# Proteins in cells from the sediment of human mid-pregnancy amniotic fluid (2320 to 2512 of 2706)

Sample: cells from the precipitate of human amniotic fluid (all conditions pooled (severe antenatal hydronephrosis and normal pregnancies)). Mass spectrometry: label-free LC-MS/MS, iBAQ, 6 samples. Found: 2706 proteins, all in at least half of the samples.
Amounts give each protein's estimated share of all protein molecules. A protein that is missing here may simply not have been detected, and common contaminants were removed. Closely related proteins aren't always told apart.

- SLC25A12 | 7 ppm
- MAT2B | 6.9 ppm
- CSTF2 | 6.9 ppm
- AAAS | 6.9 ppm
- MRPL17 | 6.8 ppm
- MEMO1 | 6.8 ppm
- EXOSC10 | 6.8 ppm
- TNC | 6.8 ppm
- AARS2 | 6.8 ppm
- LAS1L | 6.8 ppm
- NT5C3A | 6.7 ppm
- GSS | 6.7 ppm
- PAFAH1B3 | 6.7 ppm
- ITGA6 | 6.6 ppm
- EHD2 | 6.6 ppm
- MCCC1 | 6.6 ppm
- RBM15 | 6.6 ppm
- SEC23B | 6.6 ppm
- DDX47 | 6.5 ppm
- COPS3 | 6.5 ppm
- TEX10 | 6.5 ppm
- NUBP2 | 6.5 ppm
- LARS2 | 6.4 ppm
- SCRIB | 6.4 ppm
- LPCAT2 | 6.4 ppm
- PIGK | 6.4 ppm
- SDC4 | 6.4 ppm
- USP5 | 6.4 ppm
- HTRA2 | 6.3 ppm
- PSMD5 | 6.3 ppm
- TP53BP1 | 6.2 ppm
- GPR180 | 6.2 ppm
- SHISA2 | 6.2 ppm
- CPSF1 | 6.2 ppm
- ATPAF2 | 6.2 ppm
- TFB1M | 6.1 ppm
- TBCB | 6.1 ppm
- REXO2 | 6.1 ppm
- AP1M1 | 6.1 ppm
- AFDN | 6.1 ppm
- WDR36 | 6.1 ppm
- LAD1 | 6 ppm
- TRAM2 | 6 ppm
- LGALS8 | 6 ppm
- DYNC1LI1 | 6 ppm
- DDX23 | 6 ppm
- COL3A1 | 6 ppm
- MFAP1 | 6 ppm
- GNA14 | 6 ppm
- ISOC1 | 6 ppm
- RBM26 | 6 ppm
- PON1 | 6 ppm
- SERPINB9 | 5.9 ppm
- UHRF1 | 5.9 ppm
- ABCF2 | 5.9 ppm
- DHODH | 5.9 ppm
- MRE11 | 5.8 ppm
- TCOF1 | 5.8 ppm
- RUNX1T1/CBFA2T3 | 5.8 ppm
- SIRPA/SIRPB1 | 5.8 ppm
- APEH | 5.8 ppm
- PTPA | 5.8 ppm
- KPNA6/KPNA5 | 5.7 ppm
- NIBAN1 | 5.7 ppm
- PPIG | 5.7 ppm
- CARD19 | 5.7 ppm
- MCM4 | 5.7 ppm
- RMND1 | 5.7 ppm
- FXR2 | 5.6 ppm
- AP3D1 | 5.6 ppm
- YY1/YY2 | 5.6 ppm
- APOA4 | 5.5 ppm
- MTTP | 5.5 ppm
- FNDC3A | 5.5 ppm
- GNL2 | 5.5 ppm
- COL6A2 | 5.4 ppm
- ABCC1 | 5.4 ppm
- STK24 | 5.4 ppm
- YLPM1 | 5.4 ppm
- ALDH6A1 | 5.3 ppm
- TFCP2/UBP1 | 5.3 ppm
- PDPR | 5.3 ppm
- GAA | 5.3 ppm
- KLC1 | 5.2 ppm
- NAA50 | 5.2 ppm
- DARS2 | 5.2 ppm
- DNM1L | 5.2 ppm
- CLIP1 | 5.2 ppm
- XPNPEP1 | 5.2 ppm
- FGB | 5.1 ppm
- PLAA | 5.1 ppm
- MYG1 | 5.1 ppm
- RBM47 | 5 ppm
- COL8A1 | 5 ppm
- ALDH1A3 | 5 ppm
- PUM3 | 5 ppm
- FKBP14 | 5 ppm
- GJA1 | 4.9 ppm
- GGT1/GGT3P/GGT2P | 4.9 ppm
- SPRYD7 | 4.9 ppm
- SLC4A7 | 4.9 ppm
- MARCHF5 | 4.8 ppm
- SMARCD2 | 4.8 ppm
- TOR1B | 4.8 ppm
- CLN5 | 4.8 ppm
- RMDN3 | 4.8 ppm
- IFI16 | 4.8 ppm
- IGHG3 | 4.8 ppm
- LUZP1 | 4.8 ppm
- MOXD1 | 4.8 ppm
- PWP2 | 4.8 ppm
- DNAJC13 | 4.8 ppm
- AP3B1 | 4.8 ppm
- CD2AP | 4.8 ppm
- ZDHHC13/ZDHHC17 | 4.7 ppm
- SIRT5 | 4.7 ppm
- ANO6 | 4.7 ppm
- GATAD2A | 4.7 ppm
- PREP | 4.7 ppm
- SMPD4 | 4.7 ppm
- RSF1 | 4.7 ppm
- NLE1 | 4.6 ppm
- FYTTD1 | 4.6 ppm
- ZC3H14 | 4.6 ppm
- MTPAP | 4.6 ppm
- NSFL1C | 4.6 ppm
- ATP2B1 | 4.6 ppm
- PDS5B | 4.6 ppm
- LRPAP1 | 4.6 ppm
- PRG2 | 4.6 ppm
- PCCA | 4.5 ppm
- STRN | 4.5 ppm
- KIAA2013 | 4.5 ppm
- ABHD16A | 4.5 ppm
- SIN3A | 4.5 ppm
- GNE | 4.4 ppm
- PIP4P1 | 4.4 ppm
- TPBG | 4.4 ppm
- NAE1 | 4.4 ppm
- EIF2B1 | 4.4 ppm
- LGMN | 4.3 ppm
- WDR26 | 4.3 ppm
- TMTC3 | 4.3 ppm
- CUL3 | 4.3 ppm
- SPNS1 | 4.3 ppm
- TP53I3 | 4.3 ppm
- AASDHPPT | 4.2 ppm
- TINAGL1 | 4.2 ppm
- TMEM201 | 4.2 ppm
- BNIP1 | 4.2 ppm
- PNPLA6 | 4.2 ppm
- LRRC8A | 4.1 ppm
- NXF1 | 4.1 ppm
- SERINC1 | 4.1 ppm
- BAZ1B | 4.1 ppm
- TRNT1 | 4 ppm
- WARS2 | 4 ppm
- POLR2C | 4 ppm
- TRIM21 | 4 ppm
- TUBG1/TUBG2 | 4 ppm
- CKAP5 | 4 ppm
- DCTD | 3.9 ppm
- PAPSS2 | 3.9 ppm
- AGPAT4 | 3.9 ppm
- TNFAIP2 | 3.9 ppm
- RBM12B | 3.8 ppm
- PPP1R18 | 3.8 ppm
- PDLIM2 | 3.8 ppm
- FASTKD5 | 3.8 ppm
- NRBP1 | 3.8 ppm
- ERBIN | 3.8 ppm
- SLC27A4 | 3.8 ppm
- SNX1 | 3.8 ppm
- FAM98A | 3.7 ppm
- APLP2 | 3.7 ppm
- HUWE1 | 3.7 ppm
- DMAC2 | 3.7 ppm
- HDGFL2 | 3.7 ppm
- ARFGAP3 | 3.7 ppm
- CASP3 | 3.7 ppm
- ENDOG | 3.7 ppm
- CUL4B/CUL4A | 3.6 ppm
- ATP6V1C1 | 3.6 ppm
- ITGB6 | 3.6 ppm
- SLC33A1 | 3.6 ppm
- OXSM | 3.6 ppm
- EIF2A | 3.5 ppm
- DDX56 | 3.5 ppm
- LANCL2 | 3.5 ppm
- XXYLT1 | 3.5 ppm
- PDS5A | 3.5 ppm
- TGFB2 | 3.4 ppm
- GPR89B/GPR89A | 3.4 ppm